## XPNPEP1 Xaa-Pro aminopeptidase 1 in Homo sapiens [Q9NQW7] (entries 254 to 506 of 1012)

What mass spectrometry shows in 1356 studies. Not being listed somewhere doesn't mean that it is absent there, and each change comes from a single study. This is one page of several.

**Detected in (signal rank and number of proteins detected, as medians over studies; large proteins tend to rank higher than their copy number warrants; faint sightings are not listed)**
• OMM2.5 cells: #820 of 3400 (1 study)
• colon goblet cells: #1200 of 6800 (1 study)
• microglia: #1200 of 7200 (1 study)
• HT-29 cells: #1200 of 7500 (5 studies, 500 to 1700)
• ReN-derived astrocytes: #690 of 2300 (1 study)
• monocyte-derived mature dendritic cells (Homo sapiens with Human alphaherpesvirus 2): #890 of 3900 (1 study)
• Hep3B2.1-7 cells: #1200 of 6600 (1 study)
• brain organoids (Homo sapiens with Oropouche virus): #1000 of 5200 (1 study)
• H460 cells: #1200 of 6500 (1 study)
• myoblasts: #740 of 2700 (2 studies, 620 to 870)
• left atrium: #1000 of 5300 (1 study)
• soleus muscle: #990 of 4700 (2 studies, 840 to 1100)
• cardiac endothelial cells: #1300 of 8400 (1 study)
• right ventricle myocardium: #740 of 2600 (1 study)
• RPE1 cells: #800 of 3000 (5 studies, 560 to 1000)
• iPSC-derived dopaminergic neurons: #1400 of 8800 (1 study)
• reticulocytes: #500 of 1200 (1 study)
• GSC456 glioblastoma stem cells: #1200 of 7000 (1 study)
• KG-1 cells: #1100 of 6000 (1 study)
• OCI-AML3 cells: #960 of 4300 (3 studies, 800 to 1600)
• A375 cells: #1100 of 5800 (15 studies, middle half 980 to 1300)
• SK-HEP-1 cells: #880 of 3600 (1 study)
• A-498 cells: #1100 of 5300 (2 studies, 990 to 1200)
• H1792 cells: #790 of 2900 (1 study)
• NCI-H660 cells: #1400 of 9500 (1 study)
• left ventricle: #1000 of 5000 (5 studies, 900 to 1200)
• MEG-01 cells: #1300 of 7300 (2 studies, 1100 to 1400)
• HUVEC-CS cells: #1100 of 5900 (1 study)
• LM2 cells: #1300 of 7400 (1 study)
• ABC-1 cells: #850 of 3300 (1 study)
• peripheral blood leukemia cells: #1100 of 5600 (3 studies, 1000 to 1200)
• cerebral thrombus: #340 of 530 (1 study)
• right atrium: #1100 of 5200 (2 studies, 1000 to 1100)
• D283 Med cells: #1500 of 9600 (1 study)
• U2OS cells: #1100 of 5200 (18 studies, middle half 910 to 1500)
• bronchial epithelial cells: #1000 of 4600 (2 studies, 830 to 1200)
• hCMEC/D3 cells: #1100 of 5500 (2 studies, 830 to 1400)
• bone marrow stromal stem cells: #920 of 3700 (1 study)
• SCC61 cells: #870 of 3300 (1 study)
• metastatic pancreatic ductal adenocarcinoma tumor: #1300 of 7000 (1 study)
• teratoma: #890 of 3400 (1 study)
• colorectal cancer organoids: #1200 of 6200 (3 studies, 620 to 1800)
• hippocampus: #990 of 4200 (3 studies, 740 to 1500)
• KGN cells: #980 of 4100 (3 studies, 580 to 1400)
• RMG-1 cells: #770 of 2500 (1 study)
• MRC-5 cells: #1100 of 4700 (2 studies, 490 to 1600)
• mature monocyte-derived dendritic cells (Homo sapiens with human herpesvirus 1): #940 of 3800 (1 study)
• Panc 10.05 cells: #1100 of 5500 (1 study)
• OECM-1 cells: #1300 of 6700 (1 study)
• WI-38 cells: #770 of 2500 (1 study)
• monocyte-derived mature dendritic cells (Homo sapiens with Human alphaherpesvirus 1): #960 of 3900 (1 study)
• VL-17A cells: #1200 of 6100 (1 study)
• monocytes: #830 of 2900 (4 studies, 740 to 960)
• THP-1 cells: #1100 of 4600 (18 studies, middle half 740 to 1500)
• SQ20B cells: #880 of 3200 (1 study)
• monocyte-derived macrophages: #970 of 3900 (10 studies, middle half 760 to 1300)
• liver metastasis: #1300 of 7000 (1 study)
• HL-60 cells: #960 of 3800 (5 studies, 520 to 1400)
• A549-ACE2 cells (Homo sapiens with Severe acute respiratory syndrome coronavirus 2): #1200 of 5700 (3 studies, 670 to 2400)
• HPB-ALL cells: #890 of 3200 (1 study)
• glioblastoma cells: #1100 of 5000 (6 studies, 820 to 1500)
• T-REx-293 cells: #1300 of 7100 (2 studies, 1000 to 1600)
• skeletal muscle myotubes: #920 of 3400 (2 studies, 730 to 1100)
• cardiac fibroblasts: #890 of 3200 (2 studies, 590 to 1200)
• left ventricle myocardium: #820 of 2700 (2 studies, 640 to 1000)
• iPSC-derived cardiomyocytes: #1100 of 4600 (8 studies, middle half 660 to 1400)
• bone marrow plasma cells: #1100 of 4900 (2 studies, 1000 to 1200)
• melanoma: #1400 of 7300 (3 studies, 1200 to 2300)
• red blood cells: #460 of 840 (3 studies, 450 to 570)
• ALL-SIL cells: #920 of 3300 (1 study)
• medulla oblongata: #860 of 2900 (1 study)
• A549-ACE2 cells: #1200 of 5700 (3 studies, 810 to 2400)
• brainstem organoids: #880 of 3000 (1 study)
• meningioma: #750 of 2100 (1 study)
• MFM223 and MDA-MB-231 cells: #1300 of 6900 (1 study)
• pericytes (Homo sapiens with Human immunodeficiency virus 1 with Severe acute respiratory syndrome coronavirus 2): #1300 of 6500 (1 study)
• myoblasts (Homo sapiens with Zika virus): #930 of 3300 (1 study)
• pericytes (Homo sapiens with Severe acute respiratory syndrome coronavirus 2): #1300 of 6500 (1 study)
• ACHN cells: #950 of 3400 (1 study)
• LS174T cells: #1100 of 4700 (2 studies, 620 to 1600)
• gingival fibroblasts (Homo sapiens with Human alphaherpesvirus 1): #1200 of 5200 (1 study)
• epidermis of skin equivalent: #990 of 3700 (1 study)
• MDA-MB-231-LM2 cells: #1200 of 5600 (1 study)
• A2780 cells: #1300 of 6100 (4 studies, 1100 to 1900)
• A431/CCKBR cells: #970 of 3500 (1 study)
• vertebral bone marrow: #450 of 760 (1 study)
• HUVEC: #1300 of 6300 (6 studies, 620 to 1500)
• medulloblastoma tumor: #1500 of 8300 (1 study)
• HaCaT cells: #1100 of 4900 (6 studies, 1100 to 1300)
• skin organoid epidermis: #1400 of 7100 (1 study)
• urothelial tumoroids: #1000 of 3800 (1 study)
• cultured cancer cells: #1500 of 8300 (1 study)
• GAMG cells: #1400 of 7000 (2 studies, 1100 to 1700)
• brown adipocytes: #910 of 3100 (1 study)
• bone marrow reticulocytes: #690 of 1700 (1 study)
• SK-N-BE(2)-C cells: #1100 of 4700 (1 study)
• iPSC-derived astrocytes: #1400 of 6800 (4 studies, 910 to 2100)
• lens: #490 of 880 (2 studies, 370 to 610)
• valve interstitial cells: #1400 of 7600 (1 study)
• bronchoalveolar lavage fluid: #730 of 1900 (2 studies, 510 to 940)
• HEK293A cells: #1100 of 4400 (1 study)
• NCI-H838 cells: #930 of 3100 (1 study)
• Huh1 cells: #1300 of 5900 (2 studies, 1100 to 1500)
• MOLT-4 cells: #1200 of 5600 (2 studies, 1100 to 1300)
• THP-1 cells (Homo sapiens with Mycobacterium marinum): #920 of 3100 (1 study)
• CD34+ bone marrow cells: #1100 of 4100 (1 study)
• kidney cortex: #1100 of 4600 (2 studies, 910 to 1400)
• 1BR3-hTERT cells: #1400 of 7400 (1 study)
• endothelial colony forming cells: #1500 of 8300 (1 study)
• N/TERT keratinocytes: #1200 of 4700 (1 study)
• HCA2 fibroblasts: #740 of 2000 (1 study)
• H226 cells: #950 of 3100 (1 study)
• limbal epithelial stem cells: #1100 of 4100 (1 study)
• SEM cells: #1500 of 8100 (1 study)
• 1321N1 cells: #1800 of 11000 (1 study)
• skin-derived mast cells: #1100 of 4100 (1 study)
• pluripotent stem cell-derived neurons: #1100 of 4100 (1 study)
• AC16 cells (Homo sapiens with Severe acute respiratory syndrome coronavirus 2): #1100 of 4400 (1 study)
• dermal fibroblasts: #1200 of 5300 (10 studies, middle half 1000 to 2000)
• CD4+ T cells: #1500 of 7700 (3 studies, 800 to 2700)
• U251 cells: #1300 of 5400 (3 studies, 870 to 1800)
• MelJuSo cells: #1200 of 5000 (2 studies, 1100 to 1300)
• lymphoblastoid cells: #1000 of 3600 (2 studies, 1000 to 1100)
• telencephalic organoids: #1300 of 5900 (1 study)
• cultured adipocytes: #1300 of 6000 (1 study)
• NCH82 cells: #880 of 2600 (1 study)
• bone marrow: #1100 of 3800 (2 studies, 860 to 1300)
• frontal cortex: #1100 of 3900 (4 studies, 780 to 1700)
• NCI-H1650 cells: #1000 of 3300 (1 study)
• bone marrow mesenchymal progenitor cells: #1000 of 3500 (1 study)
• lung: #1200 of 4700 (7 studies, 910 to 2000)
• RERF-LC-KJ cells: #1000 of 3300 (1 study)
• coronary artery endothelial cells: #1100 of 3900 (4 studies, 1000 to 1500)
• KBM-7 cells: #1500 of 7500 (1 study)
• nasal secretions: #660 of 1400 (1 study)
• OE33 cells: #1200 of 4600 (2 studies, 850 to 1500)
• ARPE-19 cells: #1400 of 6600 (2 studies, 1200 to 1700)
• SD-1 cells: #1300 of 5700 (1 study)
• P12-ICHIKAWA cells: #1000 of 3300 (1 study)
• ECRF24 cells: #1000 of 3300 (1 study)
• cerebellar cortex: #500 of 790 (1 study)
• Calu-3 cells: #1600 of 7400 (2 studies, 1300 to 1800)
• HEK293 cells: #1400 of 5700 (50 studies, middle half 1000 to 1800)
• BT40 cells: #1200 of 4600 (1 study)
• MEL202 R625G-DEG cells: #1600 of 7900 (1 study)
• SK-MEL-147 cells: #1600 of 8000 (1 study)
• Hs68 cells: #610 of 1200 (1 study)
• sperm: #920 of 2600 (9 studies, middle half 630 to 1200)
• HSB-2 cells: #1000 of 3300 (1 study)
• Panc-1 cells: #1400 of 5600 (8 studies, middle half 1200 to 1400)
• Caki-2 cells: #1000 of 3300 (1 study)
• SW1990 cells: #1500 of 7000 (1 study)
• CCRF-CEM cells: #1100 of 3600 (1 study)
• OE19 cells: #1000 of 3200 (1 study)
• SW48 cells: #1100 of 3400 (1 study)
• HFFF-TERT fibroblasts (Homo sapiens with human cytomegalovirus): #1400 of 5800 (1 study)
• paraganglioma: #1100 of 3500 (1 study)
• Tig120 fibroblasts: #1100 of 3500 (1 study)
• dorsolateral prefrontal cortex: #980 of 2800 (1 study)
• neuroblastoma cells: #880 of 2300 (2 studies, 430 to 1300)
• KARPAS-45 cells: #1100 of 3400 (1 study)
• A431 cells: #1400 of 6200 (4 studies, 830 to 1900)
• brain: #1300 of 4900 (4 studies, 1100 to 1600)
• olfactory neuroepithelial cells: #1000 of 2900 (1 study)
• MOLM-13 cells: #1300 of 4800 (4 studies, 970 to 1600)
• Hs 578T cells: #1400 of 5600 (2 studies, 800 to 2000)
• liver sinusoidal endothelial cells: #1500 of 6800 (1 study)
• blood neutrophils: #1200 of 3900 (8 studies, middle half 1000 to 1300)
• HEK293T cells: #1400 of 5400 (43 studies, middle half 1000 to 1600)
• induced pluripotent stem cells: #1500 of 7000 (20 studies, middle half 1400 to 1800)
• pancreatic β-like cell spheroids: #900 of 2400 (1 study)
• iPSC-derived cardiac cells: #1500 of 6800 (1 study)
• Huh7 cells (Homo sapiens with Severe acute respiratory syndrome coronavirus 2): #1400 of 5900 (2 studies, 690 to 2200)
• skin fibroblasts: #1200 of 3900 (8 studies, middle half 1000 to 1800)
• cerebellar white matter: #560 of 890 (1 study)
• DLD-1 cells: #1200 of 4200 (8 studies, middle half 1100 to 1300)
• umbilical vein endothelial cells: #1200 of 4100 (6 studies, 670 to 1500)
• transplanted colon organoids: #1300 of 4700 (1 study)
• colon: #1200 of 4300 (9 studies, middle half 1100 to 1400)
• patient-derived glioblastoma cells: #1200 of 4100 (1 study)
• urothelial tumor cells: #1100 of 3700 (1 study)
• U-87 MG cells: #1400 of 5200 (4 studies, 1000 to 1500)
• kidney: #1200 of 4200 (4 studies, 940 to 2900)
• spinal cord: #540 of 820 (1 study)
• BEAS-2B cells: #1400 of 5100 (2 studies, 1300 to 1400)
• MDA-MB-231 cells: #1300 of 4600 (36 studies, middle half 930 to 1600)
• duodenum: #730 of 1500 (1 study)
• MCF10A cells: #1400 of 5600 (9 studies, middle half 1200 to 1700)
• HAP1 cells: #1600 of 7100 (11 studies, middle half 1300 to 2000)
• olfactory bulb: #1100 of 3000 (2 studies, 840 to 1300)
• AMO-1 cells: #1400 of 5300 (1 study)
• A549 cells (Homo sapiens with Severe acute respiratory syndrome coronavirus 2): #1200 of 4100 (4 studies, 890 to 2000)
• CD8+ CAR-T cells: #1500 of 6400 (1 study)
• gingival crevicular fluid (Homo sapiens with microbial community): #950 of 2500 (1 study)
• ovarian carcinoma: #1300 of 4400 (1 study)
• HLE-B3 cells: #1300 of 4600 (1 study)
• HEK293T cells (Homo sapiens with Severe acute respiratory syndrome coronavirus 2): #1400 of 5200 (1 study)
• HBEC3-KT cells: #1300 of 4600 (1 study)
• colorectal tumor: #1200 of 4000 (5 studies, 590 to 2200)
• T cells: #1200 of 3900 (6 studies, 670 to 1600)
• A1847 cells: #1300 of 4400 (1 study)
• memory T cells: #1400 of 5500 (1 study)
• neutrophils: #1100 of 3100 (4 studies, 520 to 1200)
• MM.1S cells: #1500 of 5600 (8 studies, middle half 1300 to 1500)
• sputum: #990 of 2600 (1 study)
• iPS cells: #1200 of 3800 (4 studies, 1100 to 1300)
• Huh7 cells (Homo sapiens with MERS coronavirus): #1600 of 6900 (1 study)
• H441 cells: #1700 of 7700 (2 studies, 1400 to 2000)
• SUP-T1 cells: #1100 of 3100 (1 study)
• low-density neutrophils: #1100 of 3200 (1 study)
• white matter: #1200 of 3600 (3 studies, 1100 to 1600)
• RCC4 cells: #1600 of 6300 (1 study)
• astrocytes: #1200 of 4000 (3 studies, 830 to 1400)
• HGEK-16 gingival keratinocytes (Homo sapiens with Aggregatibacter actinomycetemcomitans): #1100 of 3300 (1 study)
• LNCaP-abl cells: #850 of 1900 (1 study)
• SU-DIPGXIII cells: #1000 of 2600 (1 study)
• neural stem cells: #1800 of 8400 (2 studies, 1300 to 2300)
• trophectoderm stem cells: #1100 of 3000 (1 study)
• peripheral blood leukocytes: #1300 of 4100 (1 study)
• fibroblasts: #1500 of 5700 (6 studies, 860 to 2400)
• BeWo b30 cells: #1200 of 4000 (1 study)
• neural progenitor cells: #1200 of 4000 (6 studies, 790 to 2100)
• SGBS preadipocytes: #1000 of 2600 (1 study)
• peripheral blood AML blasts: #1500 of 5500 (1 study)
• pancreatic tumor epithelium: #1100 of 3200 (1 study)
• 293T cells (Homo sapiens with Severe acute respiratory syndrome coronavirus 2): #1700 of 7600 (1 study)
• differentiated SH-SY5Y cells: #720 of 1300 (1 study)
• monocytes (Homo sapiens with Zika virus): #1100 of 2800 (1 study)
• mural thrombus: #830 of 1700 (1 study)
• foreskin fibroblasts: #1100 of 3000 (3 studies, 1100 to 1600)
• double-positive cells: #1500 of 5800 (1 study)
• kidney organoids: #1200 of 3800 (2 studies, 1000 to 1500)
• OVSAHO cells: #1400 of 5000 (1 study)
• Caki-1 cells: #1100 of 2800 (2 studies, 820 to 1300)
• dermal interstitial fluid: #720 of 1300 (1 study)
• DKFZ-BT40 cells: #1500 of 5600 (1 study)
• terminal ileum: #780 of 1500 (1 study)
• HPNE cells: #1400 of 4900 (1 study)
• A549 cells (Homo sapiens with Influenza A virus): #1700 of 7100 (4 studies, 1600 to 3100)
• uterine fluid: #1000 of 2400 (1 study)
• DU145 cells: #1600 of 6200 (2 studies, 1400 to 1800)
• neurons: #1500 of 5800 (1 study)
• CA1 region of hippocampus: #1500 of 5300 (1 study)
• 22Rv1 cells: #1400 of 5100 (9 studies, middle half 1100 to 1700)
• OVCAR-3 cells: #1900 of 8700 (2 studies, 1200 to 2600)
• Huh7 cells (Homo sapiens with SARS coronavirus): #1600 of 6500 (1 study)
• PC-3 cells: #1600 of 5800 (10 studies, middle half 1100 to 1800)
• OCI cells: #1100 of 2900 (1 study)
• SUM159PT cells: #1500 of 5600 (5 studies, 1300 to 2100)
• Ewing sarcoma cells: #1700 of 7300 (1 study)
• KYSE-270 cells: #1900 of 8300 (1 study)
• EA.hy926 cells: #1800 of 7900 (2 studies, 1300 to 2300)
• H9 embryonic stem cells: #1400 of 4600 (1 study)